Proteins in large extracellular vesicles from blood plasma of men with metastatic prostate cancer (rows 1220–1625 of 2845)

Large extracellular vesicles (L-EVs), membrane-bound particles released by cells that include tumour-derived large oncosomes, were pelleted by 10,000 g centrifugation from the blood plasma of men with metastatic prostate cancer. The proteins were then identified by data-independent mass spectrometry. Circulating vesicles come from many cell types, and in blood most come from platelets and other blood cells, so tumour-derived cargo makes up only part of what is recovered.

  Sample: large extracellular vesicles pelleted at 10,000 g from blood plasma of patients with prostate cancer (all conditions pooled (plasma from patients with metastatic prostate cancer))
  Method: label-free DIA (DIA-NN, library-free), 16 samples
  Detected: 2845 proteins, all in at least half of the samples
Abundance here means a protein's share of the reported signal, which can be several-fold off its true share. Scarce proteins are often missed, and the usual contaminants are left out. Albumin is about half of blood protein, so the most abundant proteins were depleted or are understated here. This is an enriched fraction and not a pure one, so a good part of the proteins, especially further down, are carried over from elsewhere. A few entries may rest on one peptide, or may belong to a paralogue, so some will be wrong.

| rank | gene | share (ppm) | detected in |
| --- | --- | --- | --- |
| 1220 | IGKV2-28/IGKV2-40/IGKV2D-40/… | 40 | 15/16 |
| 1221 | TRIQK | 40 | 16/16 |
| 1222 | PPP3CA | 40 | 16/16 |
| 1223 | SYNGR2 | 40 | 16/16 |
| 1224 | VPS35 | 39 | 16/16 |
| 1225 | SLC3A2 | 39 | 16/16 |
| 1226 | NT5C3A | 39 | 16/16 |
| 1227 | SAA2 | 39 | 16/16 |
| 1228 | IGKV1-39/IGKV1D-39 | 39 | 16/16 |
| 1229 | TSPAN33 | 39 | 16/16 |
| 1230 | BTN3A3/BTN3A1/BTN3A2 | 39 | 16/16 |
| 1231 | TESC | 39 | 16/16 |
| 1232 | GHDC | 39 | 16/16 |
| 1233 | MACF1 | 39 | 16/16 |
| 1234 | APOO | 39 | 16/16 |
| 1235 | CFHR1/CFHR5 | 38 | 16/16 |
| 1236 | ORMDL3 | 38 | 16/16 |
| 1237 | TOLLIP | 38 | 16/16 |
| 1238 | CYTH2 | 38 | 16/16 |
| 1239 | CAND1 | 38 | 16/16 |
| 1240 | SLC30A7 | 38 | 16/16 |
| 1241 | DNAJB6 | 38 | 16/16 |
| 1242 | TKT | 38 | 16/16 |
| 1243 | SDF2L1 | 38 | 16/16 |
| 1244 | ASPH | 38 | 16/16 |
| 1245 | PSMA2 | 38 | 16/16 |
| 1246 | GOSR1 | 38 | 16/16 |
| 1247 | USP24 | 38 | 16/16 |
| 1248 | TIMP3 | 38 | 16/16 |
| 1249 | IGKV1D-33/IGKV1-33 | 37 | 16/16 |
| 1250 | PRKACA/PRKACB | 37 | 16/16 |
| 1251 | SELENOT | 37 | 16/16 |
| 1252 | PSMC2 | 37 | 16/16 |
| 1253 | MFSD2B | 37 | 16/16 |
| 1254 | EEF1D | 37 | 16/16 |
| 1255 | VPS4B/VPS4A | 37 | 16/16 |
| 1256 | DNASE1L1 | 37 | 16/16 |
| 1257 | EMC4 | 37 | 16/16 |
| 1258 | TMSB4X | 37 | 16/16 |
| 1259 | PDCD6 | 37 | 16/16 |
| 1260 | CLTA | 37 | 16/16 |
| 1261 | ALG9 | 37 | 16/16 |
| 1262 | DUT | 37 | 16/16 |
| 1263 | ZW10 | 37 | 16/16 |
| 1264 | TJP2 | 37 | 16/16 |
| 1265 | C4BPB | 37 | 16/16 |
| 1266 | CLEC2L | 37 | 16/16 |
| 1267 | SPTLC1 | 37 | 16/16 |
| 1268 | ARSA | 37 | 16/16 |
| 1269 | IDH3B | 37 | 16/16 |
| 1270 | STX12 | 37 | 16/16 |
| 1271 | STK24 | 37 | 16/16 |
| 1272 | PMPCB | 37 | 16/16 |
| 1273 | ATP6V1G1 | 36 | 16/16 |
| 1274 | ABHD17B | 36 | 16/16 |
| 1275 | TOR1AIP2 | 36 | 16/16 |
| 1276 | KIF5B | 36 | 16/16 |
| 1277 | MAVS | 36 | 16/16 |
| 1278 | GRIPAP1 | 36 | 16/16 |
| 1279 | ADD2 | 36 | 16/16 |
| 1280 | AUP1 | 36 | 16/16 |
| 1281 | PITRM1 | 36 | 16/16 |
| 1282 | GLIPR2 | 36 | 16/16 |
| 1283 | NAGA | 36 | 16/16 |
| 1284 | SEPTIN5 | 36 | 16/16 |
| 1285 | SERPINB9 | 36 | 16/16 |
| 1286 | CD69 | 36 | 16/16 |
| 1287 | RAB33A | 36 | 16/16 |
| 1288 | NDUFB5 | 36 | 16/16 |
| 1289 | C8B | 36 | 16/16 |
| 1290 | MRRF | 36 | 16/16 |
| 1291 | PLXNB3 | 36 | 16/16 |
| 1292 | ECI1 | 36 | 16/16 |
| 1293 | ADAM17 | 36 | 16/16 |
| 1294 | APOA2 | 36 | 16/16 |
| 1295 | TMEM9B | 35 | 16/16 |
| 1296 | LCLAT1 | 35 | 16/16 |
| 1297 | LPCAT1 | 35 | 16/16 |
| 1298 | FAM177A1 | 35 | 16/16 |
| 1299 | TECR | 35 | 16/16 |
| 1300 | PSMC3 | 35 | 16/16 |
| 1301 | DNAJB2 | 35 | 15/16 |
| 1302 | PDP1 | 35 | 16/16 |
| 1303 | GYS1 | 35 | 16/16 |
| 1304 | ATP6V1E1 | 35 | 16/16 |
| 1305 | CD38 | 35 | 16/16 |
| 1306 | ACOT1 | 35 | 16/16 |
| 1307 | SFXN2 | 34 | 16/16 |
| 1308 | PTK2 | 34 | 16/16 |
| 1309 | ALDH5A1 | 34 | 16/16 |
| 1310 | PRKACB | 34 | 16/16 |
| 1311 | UNC45A | 34 | 16/16 |
| 1312 | PTRH2 | 34 | 16/16 |
| 1313 | MGAT2 | 34 | 16/16 |
| 1314 | CPNE3/CPNE8/CPNE9/… | 34 | 16/16 |
| 1315 | EIF4A1 | 34 | 16/16 |
| 1316 | CA1 | 34 | 16/16 |
| 1317 | SERPINF1 | 34 | 16/16 |
| 1318 | DNM3 | 34 | 16/16 |
| 1319 | SLC17A5 | 34 | 16/16 |
| 1320 | SPTLC2 | 34 | 16/16 |
| 1321 | ORAI1 | 34 | 16/16 |
| 1322 | AGPAT5 | 34 | 16/16 |
| 1323 | PI4KA | 34 | 16/16 |
| 1324 | CLIC5 | 34 | 16/16 |
| 1325 | C6 | 34 | 16/16 |
| 1326 | LIPA | 34 | 16/16 |
| 1327 | BCAP29 | 34 | 16/16 |
| 1328 | MAGEB16/MAGEB17/MAGEB18 | 34 | 15/16 |
| 1329 | RAP1GAP2 | 34 | 16/16 |
| 1330 | PGAM1 | 34 | 16/16 |
| 1331 | ATAD1 | 34 | 16/16 |
| 1332 | HEXB | 34 | 16/16 |
| 1333 | PNPT1 | 34 | 16/16 |
| 1334 | HSD17B8 | 34 | 16/16 |
| 1335 | GCLM | 33 | 16/16 |
| 1336 | DTD1 | 33 | 16/16 |
| 1337 | MICU2 | 33 | 16/16 |
| 1338 | RBPMS2 | 33 | 16/16 |
| 1339 | TMEM14C | 33 | 16/16 |
| 1340 | TAOK1/TAOK3 | 33 | 16/16 |
| 1341 | MFSD6 | 33 | 16/16 |
| 1342 | GNS | 33 | 16/16 |
| 1343 | COTL1 | 33 | 16/16 |
| 1344 | COX20 | 33 | 16/16 |
| 1345 | PSMD11 | 33 | 16/16 |
| 1346 | RIC8A | 33 | 16/16 |
| 1347 | PGM1 | 33 | 16/16 |
| 1348 | ARHGAP6 | 33 | 16/16 |
| 1349 | ABHD12 | 33 | 16/16 |
| 1350 | RAB27A | 33 | 16/16 |
| 1351 | CFI | 33 | 16/16 |
| 1352 | SLC30A1 | 32 | 16/16 |
| 1353 | CARD19 | 32 | 16/16 |
| 1354 | AGTRAP | 32 | 16/16 |
| 1355 | DCTN1 | 32 | 16/16 |
| 1356 | ALDH16A1 | 32 | 16/16 |
| 1357 | HSPA4 | 32 | 16/16 |
| 1358 | PSMA3 | 32 | 16/16 |
| 1359 | NAP1L4 | 32 | 16/16 |
| 1360 | PSMB6 | 32 | 16/16 |
| 1361 | ACSF3 | 32 | 16/16 |
| 1362 | EPHX1 | 32 | 16/16 |
| 1363 | NDUFA5 | 32 | 16/16 |
| 1364 | SPN | 32 | 12/16 |
| 1365 | DCAKD | 32 | 16/16 |
| 1366 | IGHV3-35 | 32 | 15/16 |
| 1367 | GAS2L1 | 31 | 16/16 |
| 1368 | STRN | 31 | 16/16 |
| 1369 | SPTAN1 | 31 | 16/16 |
| 1370 | CTSB | 31 | 16/16 |
| 1371 | CHMP6 | 31 | 16/16 |
| 1372 | ARPC1A | 31 | 16/16 |
| 1373 | DENND3 | 31 | 16/16 |
| 1374 | PITPNM2 | 31 | 16/16 |
| 1375 | VPS45 | 31 | 16/16 |
| 1376 | B4GALT1 | 31 | 16/16 |
| 1377 | ACAD8 | 31 | 16/16 |
| 1378 | OLA1 | 31 | 16/16 |
| 1379 | IKBIP | 31 | 16/16 |
| 1380 | SLC27A3 | 31 | 16/16 |
| 1381 | PPP1R9B | 31 | 16/16 |
| 1382 | SPPL2A | 31 | 16/16 |
| 1383 | DARS1 | 31 | 16/16 |
| 1384 | BLMH | 31 | 16/16 |
| 1385 | L2HGDH | 31 | 16/16 |
| 1386 | GNG5 | 30 | 16/16 |
| 1387 | TM6SF1 | 30 | 16/16 |
| 1388 | GDE1 | 30 | 16/16 |
| 1389 | CST3 | 30 | 16/16 |
| 1390 | ATP2B1/ATP2B4/ATP2B3 | 30 | 16/16 |
| 1391 | NCEH1 | 30 | 16/16 |
| 1392 | BAG2 | 30 | 16/16 |
| 1393 | TMEM63B | 30 | 16/16 |
| 1394 | GALNT1 | 30 | 16/16 |
| 1395 | PEX11B | 30 | 16/16 |
| 1396 | PSMD12 | 30 | 16/16 |
| 1397 | SLC14A1 | 30 | 15/16 |
| 1398 | PSMD2 | 30 | 16/16 |
| 1399 | AK1 | 30 | 16/16 |
| 1400 | ALG2 | 30 | 16/16 |
| 1401 | ACOT7 | 30 | 16/16 |
| 1402 | IGHV3-23 | 30 | 15/16 |
| 1403 | ANXA4 | 30 | 16/16 |
| 1404 | TGM2 | 30 | 16/16 |
| 1405 | MLC1 | 30 | 16/16 |
| 1406 | ATP6V0A2 | 30 | 16/16 |
| 1407 | BCKDK | 29 | 16/16 |
| 1408 | SYNJ2BP | 29 | 16/16 |
| 1409 | ALDH3A2 | 29 | 16/16 |
| 1410 | EMC6 | 29 | 16/16 |
| 1411 | TMEM165 | 29 | 16/16 |
| 1412 | STK4 | 29 | 16/16 |
| 1413 | SPRYD4 | 29 | 16/16 |
| 1414 | CYP20A1 | 29 | 16/16 |
| 1415 | SLC43A3 | 29 | 15/16 |
| 1416 | B3GAT3 | 29 | 16/16 |
| 1417 | ETFDH | 29 | 16/16 |
| 1418 | EFNB1 | 29 | 16/16 |
| 1419 | MYO9B | 29 | 16/16 |
| 1420 | TMPPE | 29 | 16/16 |
| 1421 | KCNA3 | 29 | 16/16 |
| 1422 | GMFG | 29 | 16/16 |
| 1423 | WAS | 29 | 16/16 |
| 1424 | ANXA5 | 29 | 16/16 |
| 1425 | UBA7 | 29 | 16/16 |
| 1426 | C8orf82 | 29 | 16/16 |
| 1427 | IBA57 | 29 | 16/16 |
| 1428 | STRN4 | 29 | 16/16 |
| 1429 | MTX1 | 29 | 16/16 |
| 1430 | COPE | 29 | 16/16 |
| 1431 | NHERF1 | 28 | 16/16 |
| 1432 | IGHV1-69D/IGHV1-3/IGHV1-69/… | 28 | 15/16 |
| 1433 | CRELD1 | 28 | 16/16 |
| 1434 | GPAT4 | 28 | 16/16 |
| 1435 | ACVR1 | 28 | 16/16 |
| 1436 | CRYZ | 28 | 16/16 |
| 1437 | UBE2L3 | 28 | 16/16 |
| 1438 | HABP2 | 28 | 16/16 |
| 1439 | DERA | 28 | 16/16 |
| 1440 | ADPGK | 28 | 16/16 |
| 1441 | CLCC1 | 28 | 16/16 |
| 1442 | PRKCD | 28 | 16/16 |
| 1443 | MICOS13 | 28 | 16/16 |
| 1444 | FSTL1 | 28 | 16/16 |
| 1445 | MMUT | 28 | 16/16 |
| 1446 | SYVN1 | 28 | 16/16 |
| 1447 | IGLV1-51 | 28 | 13/16 |
| 1448 | PPOX | 27 | 16/16 |
| 1449 | NCK2 | 27 | 16/16 |
| 1450 | RFT1 | 27 | 16/16 |
| 1451 | RMDN3 | 27 | 16/16 |
| 1452 | NPTN | 27 | 15/16 |
| 1453 | MT-ND1 | 27 | 16/16 |
| 1454 | ALDH18A1 | 27 | 16/16 |
| 1455 | KRTCAP2 | 27 | 16/16 |
| 1456 | EPS15 | 27 | 16/16 |
| 1457 | DIPK2A | 27 | 16/16 |
| 1458 | GAPVD1 | 27 | 15/16 |
| 1459 | ABCB10 | 27 | 16/16 |
| 1460 | SCP2 | 27 | 16/16 |
| 1461 | CLPTM1 | 27 | 16/16 |
| 1462 | CKAP5 | 27 | 16/16 |
| 1463 | UBE2O | 27 | 16/16 |
| 1464 | ARCN1 | 27 | 16/16 |
| 1465 | TUBB2A | 27 | 14/16 |
| 1466 | TAPBPL | 27 | 16/16 |
| 1467 | SARS2 | 27 | 16/16 |
| 1468 | SLC35D1 | 27 | 16/16 |
| 1469 | DOCK8 | 27 | 16/16 |
| 1470 | MGAT1 | 27 | 16/16 |
| 1471 | UBXN4 | 27 | 16/16 |
| 1472 | DCTN4 | 27 | 16/16 |
| 1473 | SMTN | 27 | 16/16 |
| 1474 | GRHPR | 27 | 16/16 |
| 1475 | PARD6B | 27 | 16/16 |
| 1476 | DYNC1H1 | 27 | 16/16 |
| 1477 | FASTKD5 | 27 | 16/16 |
| 1478 | GET1 | 27 | 16/16 |
| 1479 | ATP11B | 26 | 16/16 |
| 1480 | CRACR2A | 26 | 16/16 |
| 1481 | STAT5A/STAT5B | 26 | 16/16 |
| 1482 | DERL2 | 26 | 16/16 |
| 1483 | RAB6D/RAB6C | 26 | 16/16 |
| 1484 | ROCK1 | 26 | 16/16 |
| 1485 | TMEM50A | 26 | 16/16 |
| 1486 | HS2ST1 | 26 | 16/16 |
| 1487 | GBF1 | 26 | 16/16 |
| 1488 | H4C1 | 26 | 16/16 |
| 1489 | UBE2J1 | 26 | 16/16 |
| 1490 | GMPR | 26 | 16/16 |
| 1491 | RAB2B | 26 | 16/16 |
| 1492 | PTPN12 | 26 | 16/16 |
| 1493 | ISOC2 | 26 | 16/16 |
| 1494 | UTRN | 26 | 16/16 |
| 1495 | SLC25A22 | 26 | 16/16 |
| 1496 | SLC30A5 | 26 | 15/16 |
| 1497 | PRKAR2B | 26 | 16/16 |
| 1498 | NBAS | 26 | 16/16 |
| 1499 | MBOAT7 | 26 | 16/16 |
| 1500 | C7 | 26 | 16/16 |
| 1501 | ALG1 | 26 | 16/16 |
| 1502 | GIT1 | 26 | 16/16 |
| 1503 | LASP1 | 26 | 16/16 |
| 1504 | PCYOX1 | 26 | 16/16 |
| 1505 | ABTB3 | 26 | 11/16 |
| 1506 | PSMD14 | 26 | 16/16 |
| 1507 | BNIP1 | 26 | 16/16 |
| 1508 | CHMP1A | 25 | 16/16 |
| 1509 | UBE2V1 | 25 | 16/16 |
| 1510 | GOLGA2 | 25 | 16/16 |
| 1511 | GRAP2 | 25 | 16/16 |
| 1512 | XYLT2 | 25 | 16/16 |
| 1513 | UGP2 | 25 | 16/16 |
| 1514 | MMAB | 25 | 16/16 |
| 1515 | BLVRB | 25 | 16/16 |
| 1516 | PSMF1 | 25 | 16/16 |
| 1517 | BGN | 25 | 16/16 |
| 1518 | NMNAT3 | 25 | 16/16 |
| 1519 | SLC15A4 | 25 | 16/16 |
| 1520 | SERPINH1 | 25 | 16/16 |
| 1521 | KEL | 25 | 16/16 |
| 1522 | PRUNE1 | 25 | 16/16 |
| 1523 | ASAP1 | 25 | 16/16 |
| 1524 | CNDP2 | 25 | 16/16 |
| 1525 | MMGT1 | 25 | 16/16 |
| 1526 | MACROD1 | 25 | 16/16 |
| 1527 | KCNA2/KCNA3 | 25 | 16/16 |
| 1528 | ATL2/ATL1 | 25 | 16/16 |
| 1529 | CCS | 25 | 16/16 |
| 1530 | MAN1A1 | 25 | 16/16 |
| 1531 | MFF | 25 | 16/16 |
| 1532 | PPM1A | 25 | 16/16 |
| 1533 | GDI2 | 25 | 16/16 |
| 1534 | MGST1 | 25 | 16/16 |
| 1535 | FAM120A | 25 | 16/16 |
| 1536 | ARMC8 | 24 | 16/16 |
| 1537 | TGFBI | 24 | 16/16 |
| 1538 | MESD | 24 | 16/16 |
| 1539 | LIMA1 | 24 | 16/16 |
| 1540 | SLC35A4 | 24 | 16/16 |
| 1541 | EHD2 | 24 | 15/16 |
| 1542 | COX6A1 | 24 | 16/16 |
| 1543 | NME2 | 24 | 16/16 |
| 1544 | AHCYL1/AHCYL2 | 24 | 16/16 |
| 1545 | SLFN14 | 24 | 16/16 |
| 1546 | TMEM126A | 24 | 16/16 |
| 1547 | SYK | 24 | 16/16 |
| 1548 | USP5 | 24 | 16/16 |
| 1549 | TTC7B | 24 | 16/16 |
| 1550 | DGLUCY | 24 | 16/16 |
| 1551 | NCKAP1L | 24 | 16/16 |
| 1552 | HEXA | 24 | 16/16 |
| 1553 | ACTR10 | 24 | 16/16 |
| 1554 | SLC18A2 | 24 | 16/16 |
| 1555 | MAIP1 | 24 | 16/16 |
| 1556 | CBR1 | 24 | 16/16 |
| 1557 | CFHR2/CFHR1 | 24 | 16/16 |
| 1558 | DNAJA3 | 24 | 16/16 |
| 1559 | KYAT3 | 24 | 16/16 |
| 1560 | RAB9A | 24 | 16/16 |
| 1561 | SPRYD7 | 24 | 16/16 |
| 1562 | DMAC2L | 24 | 16/16 |
| 1563 | EMC10 | 24 | 16/16 |
| 1564 | CYB561D2 | 23 | 16/16 |
| 1565 | JAK2 | 23 | 16/16 |
| 1566 | DUSP3 | 23 | 16/16 |
| 1567 | SEL1L | 23 | 16/16 |
| 1568 | TMEM87B | 23 | 16/16 |
| 1569 | MRPL22 | 23 | 16/16 |
| 1570 | GNPAT | 23 | 16/16 |
| 1571 | CPXM1 | 23 | 16/16 |
| 1572 | GBA2 | 23 | 16/16 |
| 1573 | MAGED2 | 23 | 16/16 |
| 1574 | UACA | 23 | 16/16 |
| 1575 | SUSD3 | 23 | 16/16 |
| 1576 | TRAPPC1 | 23 | 16/16 |
| 1577 | PDGFC | 23 | 16/16 |
| 1578 | NIPSNAP1 | 23 | 16/16 |
| 1579 | F8 | 23 | 16/16 |
| 1580 | SDR39U1 | 23 | 16/16 |
| 1581 | RAB11FIP3 | 23 | 16/16 |
| 1582 | NCKAP1 | 23 | 16/16 |
| 1583 | USP9X | 23 | 16/16 |
| 1584 | CDC42BPB | 23 | 16/16 |
| 1585 | ISOC1 | 23 | 16/16 |
| 1586 | PTDSS1 | 23 | 16/16 |
| 1587 | CPN2 | 22 | 16/16 |
| 1588 | DDX3X | 22 | 16/16 |
| 1589 | EXOC3L2 | 22 | 16/16 |
| 1590 | FAHD2A | 22 | 16/16 |
| 1591 | SUCLG2 | 22 | 16/16 |
| 1592 | AGA | 22 | 16/16 |
| 1593 | RTCB | 22 | 16/16 |
| 1594 | IGHD | 22 | 14/16 |
| 1595 | DECR2 | 22 | 16/16 |
| 1596 | ZZEF1 | 22 | 16/16 |
| 1597 | PRKAR2A/PRKAR2B | 22 | 16/16 |
| 1598 | PSMA5 | 22 | 16/16 |
| 1599 | NAPRT | 22 | 16/16 |
| 1600 | PDLIM5 | 22 | 16/16 |
| 1601 | APOC4 | 22 | 14/16 |
| 1602 | PSMC5 | 22 | 16/16 |
| 1603 | SNCA | 22 | 16/16 |
| 1604 | SEC61B | 22 | 16/16 |
| 1605 | TK2 | 22 | 16/16 |
| 1606 | FAM3C | 22 | 16/16 |
| 1607 | PACSIN2 | 22 | 16/16 |
| 1608 | CHMP3 | 22 | 16/16 |
| 1609 | GHITM | 22 | 16/16 |
| 1610 | PLOD3 | 22 | 16/16 |
| 1611 | MIA2 | 22 | 16/16 |
| 1612 | ZFPM1 | 22 | 16/16 |
| 1613 | NDUFB11 | 22 | 16/16 |
| 1614 | ATG9A | 22 | 16/16 |
| 1615 | MRPL4 | 22 | 16/16 |
| 1616 | PLCB3 | 22 | 16/16 |
| 1617 | DOK1 | 22 | 16/16 |
| 1618 | PSMD1 | 22 | 16/16 |
| 1619 | PLEKHF2 | 21 | 16/16 |
| 1620 | PMPCA | 21 | 16/16 |
| 1621 | RHBDF2 | 21 | 16/16 |
| 1622 | RAB3GAP1 | 21 | 16/16 |
| 1623 | EPS15L1 | 21 | 16/16 |
| 1624 | MFSD10 | 21 | 16/16 |
| 1625 | CLN6 | 21 | 16/16 |